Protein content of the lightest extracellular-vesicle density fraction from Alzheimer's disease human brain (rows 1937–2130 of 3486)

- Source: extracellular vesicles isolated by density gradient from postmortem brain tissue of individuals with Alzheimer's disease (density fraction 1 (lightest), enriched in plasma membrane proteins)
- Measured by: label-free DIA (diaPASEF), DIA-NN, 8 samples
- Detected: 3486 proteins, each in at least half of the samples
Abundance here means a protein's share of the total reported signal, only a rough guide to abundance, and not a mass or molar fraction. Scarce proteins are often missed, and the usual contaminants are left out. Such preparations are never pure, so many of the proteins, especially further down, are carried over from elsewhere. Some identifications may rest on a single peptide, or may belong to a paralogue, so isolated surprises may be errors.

rank	gene name	description	abundance (ppm)	found in	annotated in
1937	IARS2	Isoleucine--tRNA ligase, mitochondrial	32	5/8	mitochondrion
1938	CACNG3/CACNG2	Voltage-dependent calcium channel gamma-3 subunit	32	8/8	membrane
1939	XPO7	Exportin-7	32	8/8	cytoplasm and nucleus
1940	MYO18A	Unconventional myosin-XVIIIa	32	7/8	Golgi and cytoplasm
1941	SNRPA	U1 small nuclear ribonucleoprotein A	32	7/8	nucleus
1942	DPM1	Dolichol-phosphate mannosyltransferase subunit 1	32	8/8	endoplasmic reticulum
1943	UBQLN2/UBQLN1	Ubiquilin-2	32	8/8	cytoplasm and nucleus
1944	LGI1	Leucine-rich glioma-inactivated protein 1	32	7/8	secreted and synapse
1945	SCIN	Scinderin	32	7/8	cytoplasm and cytoskeleton
1946	COX6A1	Cytochrome c oxidase subunit 6A1, mitochondrial	32	7/8	mitochondrion
1947	NECAP1	Adaptin ear-binding coat-associated protein 1	32	8/8	cytoplasmic vesicle and clathrin-coated vesicle membrane
1948	PACSIN3	Protein kinase C and casein kinase substrate in neurons protein 3	32	8/8	cytoplasm and cell membrane
1949	ADAP1	Arf-GAP with dual PH domain-containing protein 1	32	8/8	nucleus and cytoplasm
1950	SNRPN	Small nuclear ribonucleoprotein-associated protein N	32	8/8	nucleus
1951	PANX1	Pannexin-1	32	7/8	cell membrane and endoplasmic reticulum
1952	PLSCR1	Phospholipid scramblase 1	32	6/8	cell membrane and nucleus
1953	DHX29	ATP-dependent RNA helicase DHX29	32	6/8	cytoplasm
1954	DAAM2	Disheveled-associated activator of morphogenesis 2	32	7/8	
1955	MAGI2	Membrane-associated guanylate kinase, WW and PDZ domain-containing protein 2	32	8/8	cytoplasm and late endosome
1956	SELENOF	Selenoprotein F	32	8/8	endoplasmic reticulum
1957	USO1	General vesicular transport factor p115	32	8/8	cytoplasm and cytosol
1958	TJP2	Tight junction protein 2	31	8/8	cell junction and adherens junction
1959	EPN1	Epsin-1	31	6/8	cytoplasm and cell membrane
1960	SERPINH1	Serpin H1	31	8/8	endoplasmic reticulum
1961	PRKAA2/PRKAA1	5'-AMP-activated protein kinase catalytic subunit alpha-2	31	5/8	cytoplasm and nucleus
1962	SEC14L2	SEC14-like protein 2	31	6/8	cytoplasm and nucleus
1963	KLK6	Kallikrein-6	31	8/8	secreted and nucleus
1964	GLB1	Beta-galactosidase	31	8/8	lysosome and cytoplasm
1965	TMEM33	Transmembrane protein 33	31	8/8	endoplasmic reticulum and melanosome
1966	WDR37	WD repeat-containing protein 37	31	8/8	cytoplasm and nucleus
1967	SMPD1	Sphingomyelin phosphodiesterase	31	8/8	lysosome and lipid droplet
1968	TOM1L2	TOM1-like protein 2	31	8/8	
1969	STX6	Syntaxin-6	31	7/8	Golgi and recycling endosome membrane
1970	NAV1	Neuron navigator 1	31	6/8	cytoplasm and cytoskeleton
1971	GMPPB	Mannose-1-phosphate guanylyltransferase catalytic subunit beta	31	8/8	cytoplasm
1972	MEGF8	Multiple epidermal growth factor-like domains protein 8	31	8/8	membrane
1973	ALDH1A2/ALDH1A1/ALDH2/…	Retinal dehydrogenase 2	31	7/8	cytoplasm
1974	NDUFS5	NADH dehydrogenase [ubiquinone] iron-sulfur protein 5	31	8/8	mitochondrion
1975	CLK2	Dual specificity protein kinase CLK2	31	7/8	nucleus
1976	COPS8	COP9 signalosome complex subunit 8	31	8/8	cytoplasm and nucleus
1977	USP5	Ubiquitin carboxyl-terminal hydrolase 5	31	8/8	cytoplasm and stress granule
1978	SRSF3	Serine/arginine-rich splicing factor 3	30	6/8	nucleus and cytoplasm
1979	OPALIN	Opalin	30	5/8	cell membrane
1980	UQCR10	Cytochrome b-c1 complex subunit 9	30	8/8	mitochondrion
1981	OAT	Ornithine aminotransferase, mitochondrial	30	8/8	mitochondrion
1982	NDUFB8	NADH dehydrogenase [ubiquinone] 1 beta subcomplex subunit 8, mitochondrial	30	7/8	mitochondrion
1983	NDUFB9	NADH dehydrogenase [ubiquinone] 1 beta subcomplex subunit 9	30	6/8	mitochondrion
1984	IPO7	Importin-7	30	8/8	cytoplasm and nucleus
1985	LHFPL4	LHFPL tetraspan subfamily member 4 protein	30	6/8	cell projection and dendrite
1986	RAP1GAP2	Rap1 GTPase-activating protein 2	30	6/8	cytoplasm and perinuclear region
1987	MSMO1	Methylsterol monooxygenase 1	30	8/8	endoplasmic reticulum
1988	MBLAC1	Metallo-beta-lactamase domain-containing protein 1	30	8/8	cytoplasm and cytosol
1989	PIP5K1C	Phosphatidylinositol 4-phosphate 5-kinase type-1 gamma	30	8/8	cell membrane and endomembrane system
1990	SEPTIN10	Septin-10	30	8/8	cytoplasm and cytoskeleton
1991	PARP1	Poly [ADP-ribose] polymerase 1	30	7/8	chromosome and nucleus
1992	CETN2	Centrin-2	30	8/8	cytoplasm and cytoskeleton
1993	PUDP	Pseudouridine-5'-phosphatase	30	8/8	
1994	MANF	Mesencephalic astrocyte-derived neurotrophic factor	30	8/8	secreted and endoplasmic reticulum
1995	PSPH	Phosphoserine phosphatase	30	8/8	cytoplasm and cytosol
1996	MDP1	Magnesium-dependent phosphatase 1	30	7/8	
1997	SLC29A2	Equilibrative nucleoside transporter 2	30	8/8	apical cell membrane and basolateral cell membrane
1998	CACNA1A	Voltage-dependent P/Q-type calcium channel subunit alpha-1A	30	7/8	cell membrane
1999	RIC1	Guanine nucleotide exchange factor subunit RIC1	30	7/8	cytoplasm and cytosol
2000	RGS19	Regulator of G-protein signaling 19	30	7/8	membrane
2001	CMBL	Carboxymethylenebutenolidase homolog	30	8/8	cytoplasm and cytosol
2002	LSM6	U6 snRNA-associated Sm-like protein LSm6	30	7/8	cytoplasm and nucleus
2003	P4HTM	Transmembrane prolyl 4-hydroxylase	30	7/8	endoplasmic reticulum
2004	KCNA4	Potassium voltage-gated channel subfamily A member 4	30	8/8	cell membrane and cell projection
2005	RBX1	E3 ubiquitin-protein ligase RBX1	30	6/8	cytoplasm and nucleus
2006	PSMC1	26S proteasome regulatory subunit 4	30	8/8	cytoplasm and nucleus
2007	LAMB2	Laminin subunit beta-2	30	7/8	secreted and extracellular space
2008	CLDN10	Claudin-10	29	7/8	cell junction and tight junction
2009	SUMF2	Inactive C-alpha-formylglycine-generating enzyme 2	29	8/8	endoplasmic reticulum
2010	FUBP1	Far upstream element-binding protein 1	29	8/8	nucleus
2011	CNK3/IPCEF1	CNK3/IPCEF1 fusion protein	29	8/8	
2012	ARFGEF2/ARFGEF1	Brefeldin A-inhibited guanine nucleotide-exchange protein 2	29	5/8	cytoplasm and membrane
2013	PPP3CC	Serine/threonine-protein phosphatase 2B catalytic subunit gamma isoform	29	7/8	mitochondrion
2014	NLGN2/NLGN3	Neuroligin-2	29	8/8	cell membrane and postsynaptic cell membrane
2015	CNIH2	Protein cornichon homolog 2	29	7/8	endoplasmic reticulum and postsynaptic cell membrane
2016	DNAJA1	DnaJ homolog subfamily A member 1	29	8/8	membrane and cytoplasm
2017	HEXA	Beta-hexosaminidase subunit alpha	29	8/8	lysosome
2018	RPS2	Small ribosomal subunit protein uS5	29	7/8	cytoplasm and nucleus
2019	WASF3	Actin-binding protein WASF3	29	8/8	cytoplasm and cytoskeleton
2020	COX5A	Cytochrome c oxidase subunit 5A, mitochondrial	29	8/8	mitochondrion
2021	SERPINC1	Antithrombin-III	29	7/8	secreted and extracellular space
2022	MACROD2	ADP-ribose glycohydrolase MACROD2	29	8/8	nucleus
2023	IGKV2-28/IGKV2D-29/IGKV2D-30/…	Immunoglobulin kappa variable 2-28	29	6/8	secreted and cell membrane
2024	KCNMB4	Calcium-activated potassium channel subunit beta-4	29	8/8	membrane
2025	LETM1	Mitochondrial proton/calcium exchanger protein	29	7/8	mitochondrion
2026	TM9SF3	Transmembrane 9 superfamily member 3	29	7/8	membrane
2027	SSR4	Translocon-associated protein subunit delta	29	6/8	endoplasmic reticulum
2028	HNRNPR/SYNCRIP	Heterogeneous nuclear ribonucleoprotein R	29	8/8	nucleus and microsome
2029	SNX6	Sorting nexin-6	29	8/8	early endosome and early endosome membrane
2030	KIF5C	Kinesin heavy chain isoform 5C	29	8/8	cytoplasm and cytoskeleton
2031	CDC42EP4	Cdc42 effector protein 4	29	8/8	endomembrane system and cytoplasm
2032	PLEKHA6	Pleckstrin homology domain-containing family A member 6	29	7/8	
2033	TSPAN9	Tetraspanin-9	29	7/8	membrane
2034	NIBAN2	Protein Niban 2	29	7/8	cytoplasm and cytosol
2035	NUDT16L1	Tudor-interacting repair regulator protein	29	6/8	nucleus
2036	PSMD9	26S proteasome non-ATPase regulatory subunit 9	29	8/8	
2037	NPTXR	Neuronal pentraxin receptor	29	8/8	membrane
2038	RPL14	Large ribosomal subunit protein eL14	29	8/8	cytoplasm
2039	ACTR10	Actin-related protein 10	29	7/8	cytoplasm and cytoskeleton
2040	BAX	Apoptosis regulator BAX	29	8/8	mitochondrion and cytoplasm
2041	SRGAP2	SLIT-ROBO Rho GTPase-activating protein 2	29	7/8	cell membrane and cell projection
2042	LRRC8C	Volume-regulated anion channel subunit LRRC8C	29	8/8	cell membrane and endoplasmic reticulum
2043	RPS9	Small ribosomal subunit protein uS4	29	7/8	cytoplasm and nucleus
2044	PSMC5	26S proteasome regulatory subunit 8	28	8/8	cytoplasm and nucleus
2045	SEC62	Translocation protein SEC62	28	8/8	endoplasmic reticulum
2046	AP3B2	AP-3 complex subunit beta-2	28	7/8	cytoplasmic vesicle and clathrin-coated vesicle membrane
2047	CD151	CD151 antigen	28	7/8	cell membrane
2048	RPL18	Large ribosomal subunit protein eL18	28	8/8	cytoplasm and cytosol
2049	DCUN1D1	DCN1-like protein 1	28	8/8	nucleus and cytoplasm
2050	PLXDC2	Plexin domain-containing protein 2	28	7/8	membrane
2051	EIF4A3/EIF4A1/EIF4A2	Eukaryotic initiation factor 4A-III	28	7/8	nucleus and cytoplasm
2052	VARS1	Valine--tRNA ligase	28	8/8	
2053	CHM	Rab proteins geranylgeranyltransferase component A 1	28	8/8	cytoplasm and cytosol
2054	GDE1	Glycerophosphodiester phosphodiesterase 1	28	8/8	cell membrane and cytoplasmic vesicle membrane
2055	CTPS2	CTP synthase 2	28	8/8	
2056	INSR	Insulin receptor	28	7/8	cell membrane and late endosome
2057	RANBP1	Ran-specific GTPase-activating protein	28	5/8	
2058	AGAP1	Arf-GAP with GTPase, ANK repeat and PH domain-containing protein 1	28	8/8	cytoplasm
2059	RELCH	RAB11-binding protein RELCH	28	8/8	recycling endosome and Golgi
2060	EHD4/EHD3	EH domain-containing protein 4	28	7/8	early endosome membrane and recycling endosome membrane
2061	S100A11	Protein S100-A11	28	7/8	cytoplasm and nucleus
2062	HNRNPA2B1	Heterogeneous nuclear ribonucleoproteins A2/B1	28	5/8	nucleus and nucleoplasm
2063	CHN1	N-chimaerin	28	5/8	
2064	CORO1B	Coronin-1B	28	8/8	cytoplasm and cytoskeleton
2065	OCRL	Inositol polyphosphate 5-phosphatase OCRL	28	6/8	cytoplasmic vesicle and phagosome membrane
2066	TMEM68	DGAT1/2-independent enzyme synthesizing storage lipids	28	7/8	endoplasmic reticulum
2067	RGS20	Regulator of G-protein signaling 20	28	8/8	membrane and nucleus
2068	FAM171A1	Protein FAM171A1	28	8/8	cell membrane
2069	TECPR2	Tectonin beta-propeller repeat-containing protein 2	28	8/8	
2070	SLC25A22	Mitochondrial glutamate carrier 1	28	8/8	mitochondrion
2071	GHITM	Growth hormone-inducible transmembrane protein	28	7/8	mitochondrion
2072	SGCD	Delta-sarcoglycan	28	7/8	cell membrane and sarcolemma
2073	CHID1	Chitinase domain-containing protein 1	28	8/8	secreted and lysosome
2074	MYDGF	Myeloid-derived growth factor	28	8/8	secreted and endoplasmic reticulum
2075	PGAM5	Serine/threonine-protein phosphatase PGAM5, mitochondrial	28	7/8	mitochondrion
2076	NT5DC1	5'-nucleotidase domain-containing protein 1	28	7/8	
2077	RENBP	N-acylglucosamine 2-epimerase	28	7/8	
2078	EPB41/EPB41L3	Protein 4.1	27	8/8	cytoplasm and cytoskeleton
2079	OPRM1	Mu-type opioid receptor	27	7/8	cell membrane and cell projection
2080	DDX3X	ATP-dependent RNA helicase DDX3X	27	6/8	cell membrane and nucleus
2081	FIBP	Acidic fibroblast growth factor intracellular-binding protein	27	8/8	nucleus and endomembrane system
2082	OXSR1	Serine/threonine-protein kinase OSR1	27	8/8	cytoplasm
2083	EHD2	EH domain-containing protein 2	27	7/8	cell membrane and membrane
2084	MFSD6	Major facilitator superfamily domain-containing protein 6	27	8/8	membrane
2085	ERMP1	Endoplasmic reticulum metallopeptidase 1	27	8/8	endoplasmic reticulum
2086	KRT7	Keratin, type II cytoskeletal 7	27	7/8	cytoplasm
2087	PARVA	Alpha-parvin	27	6/8	cell junction and focal adhesion
2088	DOCK5	Dedicator of cytokinesis protein 5	27	8/8	cytoplasm and cell membrane
2089	RPL18A	Large ribosomal subunit protein eL20	27	7/8	cytoplasm
2090	ARCN1	Coatomer subunit delta	27	8/8	cytoplasm and Golgi
2091	TUFM	Elongation factor Tu, mitochondrial	27	4/8	mitochondrion
2092	STX2	Syntaxin-2	27	8/8	membrane
2093	NPLOC4	Nuclear protein localization protein 4 homolog	27	8/8	cytoplasm and cytosol
2094	RPL23A	Large ribosomal subunit protein uL23	27	7/8	cytoplasm and nucleus
2095	UBL3	Ubiquitin-like protein 3	27	8/8	cell membrane
2096	PRDX4	Peroxiredoxin-4	27	8/8	cytoplasm and endoplasmic reticulum
2097	NECAB1	N-terminal EF-hand calcium-binding protein 1	27	7/8	cytoplasm
2098	TSPAN14	Tetraspanin-14	27	7/8	cell membrane
2099	MYO5B/MYO5A	Unconventional myosin-Vb	27	8/8	cytoplasm
2100	ACOT2/ACOT1	Acyl-coenzyme A thioesterase 2, mitochondrial	27	8/8	mitochondrion
2101	DOC2A	Double C2-like domain-containing protein alpha	27	8/8	lysosome and cytoplasmic vesicle
2102	EDF1	Endothelial differentiation-related factor 1	27	8/8	cytoplasm and nucleus
2103	MAPKAPK3	MAP kinase-activated protein kinase 3	27	6/8	nucleus and cytoplasm
2104	CALU	Calumenin	27	8/8	endoplasmic reticulum and Golgi
2105	DNAJB1	DnaJ homolog subfamily B member 1	26	8/8	cytoplasm and nucleus
2106	RRM2B	Ribonucleoside-diphosphate reductase subunit M2 B	26	7/8	cytoplasm and nucleus
2107	HYI	Putative hydroxypyruvate isomerase	26	8/8	
2108	ELOC	Elongin-C	26	8/8	nucleus
2109	TSPAN6	Tetraspanin-6	26	7/8	membrane
2110	ABCA8	ABC-type organic anion transporter ABCA8	26	8/8	cell membrane and basolateral cell membrane
2111	PXK	PX domain-containing protein kinase-like protein	26	8/8	cytoplasm and cell membrane
2112	RBP4	Retinol-binding protein 4	26	7/8	secreted
2113	ALG9	Alpha-1,2-mannosyltransferase ALG9	26	7/8	endoplasmic reticulum
2114	SORCS2	VPS10 domain-containing receptor SorCS2	26	6/8	cell membrane and cell projection
2115	NDUFB3	NADH dehydrogenase [ubiquinone] 1 beta subcomplex subunit 3	26	8/8	mitochondrion
2116	TOMM40	Mitochondrial import receptor subunit TOM40 homolog	26	7/8	mitochondrion
2117	ITIH4	Inter-alpha-trypsin inhibitor heavy chain H4	26	7/8	secreted
2118	CACNG4	Voltage-dependent calcium channel gamma-4 subunit	26	8/8	cell membrane
2119	ACADSB	Short/branched chain specific acyl-CoA dehydrogenase, mitochondrial	26	8/8	mitochondrion
2120	S100A8	Protein S100-A8	26	6/8	secreted and cytoplasm
2121	TTLL12	Tubulin--tyrosine ligase-like protein 12	26	6/8	cytoplasm and midbody
2122	TK2	Thymidine kinase 2, mitochondrial	26	6/8	mitochondrion
2123	SHTN1	Shootin-1	26	8/8	perikaryon and cell projection
2124	SFT2D2	Vesicle transport protein SFT2B	26	7/8	membrane
2125	P0DOX7	Immunoglobulin kappa light chain	26	6/8	secreted and cell membrane
2126	DHRS11	Dehydrogenase/reductase SDR family member 11	26	8/8	secreted
2127	MT-CO1	Cytochrome c oxidase subunit 1	26	6/8	mitochondrion
2128	BCAM	Basal cell adhesion molecule	26	8/8	cell membrane
2129	VIM	Vimentin	26	7/8	cytoplasm and cytoskeleton
2130	SFXN3	Sideroflexin-3	26	8/8	mitochondrion